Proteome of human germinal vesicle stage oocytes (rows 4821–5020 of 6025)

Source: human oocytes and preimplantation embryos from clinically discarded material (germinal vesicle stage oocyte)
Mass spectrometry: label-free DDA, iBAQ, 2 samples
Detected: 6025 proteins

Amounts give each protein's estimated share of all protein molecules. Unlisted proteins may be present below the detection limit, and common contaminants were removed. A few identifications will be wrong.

NUP50 – Nuclear pore complex protein Nup50  1 ppm
IFT43 – Intraflagellar transport protein 43 homolog  1 ppm, seen in 1 of 2
PUS10 – tRNA pseudouridine synthase Pus10  1 ppm, seen in 1 of 2
DNAJC2 – DnaJ homolog subfamily C member 2  1 ppm, seen in 1 of 2
P3H1 – Prolyl 3-hydroxylase 1  1 ppm
NT5C3B – 7-methylguanosine phosphate-specific 5'-nucleotidase  1 ppm, seen in 1 of 2
PATJ – InaD-like protein  1 ppm, seen in 1 of 2
CD55 – Complement decay-accelerating factor  1 ppm, seen in 1 of 2
SUOX – Sulfite oxidase, mitochondrial  1 ppm
POC5 – Centrosomal protein POC5  1 ppm
ODF2 – Outer dense fiber protein 2  1 ppm, seen in 1 of 2
ACIN1 – Apoptotic chromatin condensation inducer in the nucleus  1 ppm
AGMAT – Guanidino acid hydrolase, mitochondrial  1 ppm, seen in 1 of 2
TRIM8 – E3 ubiquitin-protein ligase TRIM8  1 ppm, seen in 1 of 2
CARD10 – Caspase recruitment domain-containing protein 10  1 ppm, seen in 1 of 2
CAVIN1 – Caveolae-associated protein 1  1 ppm, seen in 1 of 2
GPBP1L1 – Vasculin-like protein 1  1 ppm
MOB1B – MOB kinase activator 1B  1 ppm, seen in 1 of 2
HCFC1 – Host cell factor 1  1 ppm, seen in 1 of 2
SMURF1 – E3 ubiquitin-protein ligase SMURF1  1 ppm
WDR62 – WD repeat-containing protein 62  1 ppm
IRF2BP1 – Interferon regulatory factor 2-binding protein 1  1 ppm, seen in 1 of 2
EDEM2 – ER degradation-enhancing alpha-mannosidase-like protein 2  1 ppm
BRPF1 – Peregrin  1 ppm, seen in 1 of 2
PAAF1 – Proteasomal ATPase-associated factor 1  1 ppm, seen in 1 of 2
FREM2 – FRAS1-related extracellular matrix protein 2  1 ppm
POTEE/POTEF/POTEI/… – POTE ankyrin domain family member E  1 ppm, seen in 1 of 2
ZFYVE16 – Zinc finger FYVE domain-containing protein 16  1 ppm, seen in 1 of 2
RXRA – Retinoic acid receptor RXR-alpha  1 ppm, seen in 1 of 2
MED4 – Mediator of RNA polymerase II transcription subunit 4  1 ppm, seen in 1 of 2
PEX16 – Peroxisomal membrane protein PEX16  1 ppm, seen in 1 of 2
CNMD – Leukocyte cell-derived chemotaxin 1  1 ppm, seen in 1 of 2
ITPRIP – Inositol 1,4,5-trisphosphate receptor-interacting protein  1 ppm
C2CD4C – C2 calcium-dependent domain-containing protein 4C  1 ppm, seen in 1 of 2
TES – Testin  1 ppm, seen in 1 of 2
ABCD4 – Lysosomal cobalamin transporter ABCD4  1 ppm
DDX56 – Probable ATP-dependent RNA helicase DDX56  1 ppm, seen in 1 of 2
DUS3L – tRNA-dihydrouridine(47) synthase [NAD(P)(+)]-like  1 ppm
MRPS31 – Small ribosomal subunit protein mS31  1 ppm
RALGAPA2 – Ral GTPase-activating protein subunit alpha-2  1 ppm
METTL3 – N(6)-adenosine-methyltransferase catalytic subunit METTL3  1 ppm, seen in 1 of 2
HELZ – Probable helicase with zinc finger domain  1 ppm
BOD1L1 – Biorientation of chromosomes in cell division protein 1-like 1  1 ppm
GNAZ – Guanine nucleotide-binding protein G(z) subunit alpha  1 ppm, seen in 1 of 2
C2CD3 – C2 domain-containing protein 3  1 ppm, seen in 1 of 2
CD200 – OX-2 membrane glycoprotein  0.99 ppm, seen in 1 of 2
NAT8L – N-acetylaspartate synthetase  0.99 ppm, seen in 1 of 2
SKA3 – Spindle and kinetochore-associated protein 3  0.99 ppm, seen in 1 of 2
MEX3C – RNA-binding E3 ubiquitin-protein ligase MEX3C  0.99 ppm, seen in 1 of 2
OPHN1 – Oligophrenin-1  0.99 ppm, seen in 1 of 2
LIN7A – Protein lin-7 homolog A  0.99 ppm, seen in 1 of 2
OSBPL9 – Oxysterol-binding protein-related protein 9  0.99 ppm
ATG2B – Autophagy-related protein 2 homolog B  0.99 ppm
IRAK4 – Interleukin-1 receptor-associated kinase 4  0.99 ppm, seen in 1 of 2
ANAPC1 – Anaphase-promoting complex subunit 1  0.99 ppm
USP1 – Ubiquitin carboxyl-terminal hydrolase 1  0.99 ppm
MSN – Moesin  0.99 ppm, seen in 1 of 2
MAP3K6 – Mitogen-activated protein kinase kinase kinase 6  0.99 ppm
NAV1 – Neuron navigator 1  0.99 ppm
DNAJB14 – DnaJ homolog subfamily B member 14  0.99 ppm, seen in 1 of 2
ATRN – Attractin  0.98 ppm, seen in 1 of 2
ESF1 – ESF1 homolog  0.98 ppm
CCDC138 – Coiled-coil domain-containing protein 138  0.98 ppm
JARID2 – Protein Jumonji  0.98 ppm
MTCL3 – Microtubule cross-linking factor 3  0.98 ppm
TMEM126B – Complex I assembly factor TMEM126B, mitochondrial  0.98 ppm, seen in 1 of 2
MRM2 – rRNA methyltransferase 2, mitochondrial  0.98 ppm, seen in 1 of 2
KMT5C – Histone-lysine N-methyltransferase KMT5C  0.98 ppm, seen in 1 of 2
DHFR – Dihydrofolate reductase  0.97 ppm, seen in 1 of 2
CCDC127 – Coiled-coil domain-containing protein 127  0.97 ppm, seen in 1 of 2
SLC2A3/SLC2A14 – Solute carrier family 2, facilitated glucose transporter member 3  0.97 ppm, seen in 1 of 2
RAB43 – Ras-related protein Rab-43  0.97 ppm, seen in 1 of 2
ZNF787 – Zinc finger protein 787  0.97 ppm, seen in 1 of 2
CST3 – Cystatin-C  0.97 ppm, seen in 1 of 2
TMEM260 – Protein O-mannosyl-transferase TMEM260  0.97 ppm, seen in 1 of 2
PIP4P2 – Type 2 phosphatidylinositol 4,5-bisphosphate 4-phosphatase  0.97 ppm, seen in 1 of 2
PPP2R1B – Serine/threonine-protein phosphatase 2A 65 kDa regulatory subunit A beta isoform  0.97 ppm
TONSL – Tonsoku-like protein  0.97 ppm, seen in 1 of 2
RAPGEF1 – Rap guanine nucleotide exchange factor 1  0.97 ppm
GSTA4 – Glutathione S-transferase A4  0.97 ppm, seen in 1 of 2
NOPCHAP1 – NOP protein chaperone 1  0.97 ppm, seen in 1 of 2
FKBP10 – Peptidyl-prolyl cis-trans isomerase FKBP10  0.96 ppm
RASGRF2 – Ras-specific guanine nucleotide-releasing factor 2  0.96 ppm
FANCI – Fanconi anemia group I protein  0.96 ppm
TCP11L1 – T-complex protein 11-like protein 1  0.96 ppm, seen in 1 of 2
CC2D1B – Coiled-coil and C2 domain-containing protein 1B  0.96 ppm, seen in 1 of 2
GATD1 – Glutamine amidotransferase-like class 1 domain-containing protein 1  0.96 ppm, seen in 1 of 2
SFRP1 – Secreted frizzled-related protein 1  0.96 ppm, seen in 1 of 2
RASSF4 – Ras association domain-containing protein 4  0.96 ppm, seen in 1 of 2
PIBF1 – Progesterone-induced-blocking factor 1  0.96 ppm, seen in 1 of 2
MAP4K3 – Mitogen-activated protein kinase kinase kinase kinase 3  0.96 ppm
NUP88 – Nuclear pore complex protein Nup88  0.96 ppm
RBFOX2/RBFOX1 – RNA binding protein fox-1 homolog 2  0.95 ppm, seen in 1 of 2
FGD6 – FYVE, RhoGEF and PH domain-containing protein 6  0.95 ppm
FAM136A – Protein FAM136A  0.95 ppm, seen in 1 of 2
METTL1 – tRNA (guanine-N(7)-)-methyltransferase  0.95 ppm, seen in 1 of 2
MAD1L1 – Mitotic spindle assembly checkpoint protein MAD1  0.95 ppm, seen in 1 of 2
NCAPD3 – Condensin-2 complex subunit D3  0.95 ppm
PLXND1 – Plexin-D1  0.95 ppm
ACAP2 – Arf-GAP with coiled-coil, ANK repeat and PH domain-containing protein 2  0.95 ppm
CORO1B – Coronin-1B  0.95 ppm
CEP170B – Centrosomal protein of 170 kDa protein B  0.94 ppm, seen in 1 of 2
MTRF1L – Peptide chain release factor 1-like, mitochondrial  0.94 ppm, seen in 1 of 2
TXNDC15 – Thioredoxin domain-containing protein 15  0.94 ppm, seen in 1 of 2
TPR – Nucleoprotein TPR  0.94 ppm
BIN3 – Bridging integrator 3  0.94 ppm, seen in 1 of 2
STRN – Striatin  0.94 ppm
CDK14 – Cyclin-dependent kinase 14  0.94 ppm, seen in 1 of 2
ZNF318 – Zinc finger protein 318  0.94 ppm
CC2D1A – Coiled-coil and C2 domain-containing protein 1A  0.93 ppm
MON1B – Vacuolar fusion protein MON1 homolog B  0.93 ppm, seen in 1 of 2
AP5Z1 – AP-5 complex subunit zeta-1  0.93 ppm, seen in 1 of 2
PHF14 – PHD finger protein 14  0.93 ppm, seen in 1 of 2
NAB1 – NGFI-A-binding protein 1  0.93 ppm
PPWD1 – Peptidylprolyl isomerase domain and WD repeat-containing protein 1  0.92 ppm, seen in 1 of 2
HS2ST1 – Heparan sulfate 2-O-sulfotransferase 1  0.92 ppm, seen in 1 of 2
PUM2 – Pumilio homolog 2  0.92 ppm
NEK9 – Serine/threonine-protein kinase Nek9  0.92 ppm
BIRC5 – Baculoviral IAP repeat-containing protein 5  0.92 ppm, seen in 1 of 2
RDH13 – Retinol dehydrogenase 13  0.91 ppm, seen in 1 of 2
NAA16 – N-alpha-acetyltransferase 16, NatA auxiliary subunit  0.91 ppm, seen in 1 of 2
AGO4 – Protein argonaute-4  0.91 ppm
SETD1B – Histone-lysine N-methyltransferase SETD1B  0.91 ppm
DMD – Dystrophin  0.91 ppm
RELCH – RAB11-binding protein RELCH  0.91 ppm
GPHN – Gephyrin  0.9 ppm
AKNA – Microtubule organization protein AKNA  0.9 ppm, seen in 1 of 2
TMEM200A – Transmembrane protein 200A  0.9 ppm, seen in 1 of 2
RAB11A – Ras-related protein Rab-11A  0.9 ppm, seen in 1 of 2
EAF1 – ELL-associated factor 1  0.9 ppm, seen in 1 of 2
KLHL13 – Kelch-like protein 13  0.9 ppm, seen in 1 of 2
TERF2 – Telomeric repeat-binding factor 2  0.9 ppm, seen in 1 of 2
ECT2 – Protein ECT2  0.9 ppm, seen in 1 of 2
RETSAT – All-trans-retinol 13,14-reductase  0.9 ppm, seen in 1 of 2
AGL – Glycogen debranching enzyme  0.9 ppm
NPM3 – Nucleoplasmin-3  0.9 ppm, seen in 1 of 2
KDM1A – Lysine-specific histone demethylase 1A  0.9 ppm, seen in 1 of 2
MMP25 – Matrix metalloproteinase-25  0.9 ppm, seen in 1 of 2
SRGAP2 – SLIT-ROBO Rho GTPase-activating protein 2  0.9 ppm, seen in 1 of 2
TRAF4 – TNF receptor-associated factor 4  0.89 ppm, seen in 1 of 2
MYO3A – Myosin-IIIa  0.89 ppm, seen in 1 of 2
PIN4 – Peptidyl-prolyl cis-trans isomerase NIMA-interacting 4  0.89 ppm, seen in 1 of 2
PCNX3 – Pecanex-like protein 3  0.89 ppm, seen in 1 of 2
IDO1 – Indoleamine 2,3-dioxygenase 1  0.89 ppm, seen in 1 of 2
FAM107B – Protein FAM107B  0.89 ppm, seen in 1 of 2
SRA1 – Steroid receptor RNA activator 1  0.89 ppm, seen in 1 of 2
BARGIN – Bargin  0.89 ppm, seen in 1 of 2
RB1 – Retinoblastoma-associated protein  0.89 ppm
SCAI – Protein SCAI  0.88 ppm
CAMSAP3 – Calmodulin-regulated spectrin-associated protein 3  0.88 ppm
DES – Desmin  0.88 ppm
RALY – RNA-binding protein Raly  0.88 ppm, seen in 1 of 2
PRKD2 – Serine/threonine-protein kinase D2  0.88 ppm
NBEA – Neurobeachin  0.88 ppm
CHUK – Inhibitor of nuclear factor kappa-B kinase subunit alpha  0.88 ppm, seen in 1 of 2
GLYR1 – Cytokine-like nuclear factor N-PAC  0.88 ppm, seen in 1 of 2
NOTCH2 – Neurogenic locus notch homolog protein 2  0.87 ppm, seen in 1 of 2
LONP2 – Lon protease homolog 2, peroxisomal  0.87 ppm, seen in 1 of 2
ITPR3 – Inositol 1,4,5-trisphosphate-gated calcium channel ITPR3  0.87 ppm
AUH – Methylglutaconyl-CoA hydratase, mitochondrial  0.87 ppm, seen in 1 of 2
DIP2C – Disco-interacting protein 2 homolog C  0.87 ppm
TAF1B – TATA box-binding protein-associated factor RNA polymerase I subunit B  0.87 ppm, seen in 1 of 2
TJP1 – Tight junction protein 1  0.87 ppm
TFCP2L1 – Transcription factor CP2-like protein 1  0.87 ppm, seen in 1 of 2
QPCTL – Glutaminyl-peptide cyclotransferase-like protein  0.87 ppm, seen in 1 of 2
CLIP2 – CAP-Gly domain-containing linker protein 2  0.87 ppm, seen in 1 of 2
THADA – tRNA (32-2'-O)-methyltransferase regulator THADA  0.87 ppm
ANXA4 – Annexin A4  0.86 ppm, seen in 1 of 2
FANCG – Fanconi anemia group G protein  0.86 ppm, seen in 1 of 2
MRPL55 – Large ribosomal subunit protein mL55  0.86 ppm, seen in 1 of 2
SCFD2 – Sec1 family domain-containing protein 2  0.86 ppm
YY1AP1 – YY1-associated protein 1  0.86 ppm, seen in 1 of 2
PAPSS1 – Bifunctional 3'-phosphoadenosine 5'-phosphosulfate synthase 1  0.86 ppm, seen in 1 of 2
WDR55 – WD repeat-containing protein 55  0.86 ppm, seen in 1 of 2
ARHGAP26 – Rho GTPase-activating protein 26  0.85 ppm
ARSL – Arylsulfatase L  0.85 ppm, seen in 1 of 2
LAMP1 – Lysosome-associated membrane glycoprotein 1  0.85 ppm, seen in 1 of 2
TRIM22 – E3 ubiquitin-protein ligase TRIM22  0.85 ppm, seen in 1 of 2
INTS10 – Integrator complex subunit 10  0.85 ppm, seen in 1 of 2
S100A4 – Protein S100-A4  0.85 ppm, seen in 1 of 2
ZFYVE9 – Zinc finger FYVE domain-containing protein 9  0.84 ppm
NCAPG2 – Condensin-2 complex subunit G2  0.84 ppm
QRICH1 – Transcriptional regulator QRICH1  0.84 ppm
NOSIP – Nitric oxide synthase-interacting protein  0.84 ppm, seen in 1 of 2
CLSTN1 – Calsyntenin-1  0.84 ppm, seen in 1 of 2
TSTD2 – Thiosulfate sulfurtransferase/rhodanese-like domain-containing protein 2  0.84 ppm, seen in 1 of 2
ICAM3 – Intercellular adhesion molecule 3  0.84 ppm, seen in 1 of 2
WDR33 – pre-mRNA 3' end processing protein WDR33  0.84 ppm, seen in 1 of 2
ZMYM1 – Zinc finger MYM-type protein 1  0.84 ppm
ATP7A – Copper-transporting ATPase 1  0.84 ppm, seen in 1 of 2
SREK1 – Splicing regulatory glutamine/lysine-rich protein 1  0.84 ppm, seen in 1 of 2
INTS3 – Integrator complex subunit 3  0.84 ppm, seen in 1 of 2
GUF1 – Translation factor GUF1, mitochondrial  0.83 ppm
LATS1 – Serine/threonine-protein kinase LATS1  0.83 ppm, seen in 1 of 2
CELF5/CELF3/CELF4 – CUGBP Elav-like family member 5  0.83 ppm, seen in 1 of 2
MAGI1 – Membrane-associated guanylate kinase, WW and PDZ domain-containing protein 1  0.83 ppm, seen in 1 of 2
ABCC1 – Multidrug resistance-associated protein 1  0.83 ppm
LARP4 – La-related protein 4  0.83 ppm, seen in 1 of 2
CREBBP – CREB-binding protein  0.83 ppm
SLC39A10 – Zinc transporter ZIP10  0.83 ppm, seen in 1 of 2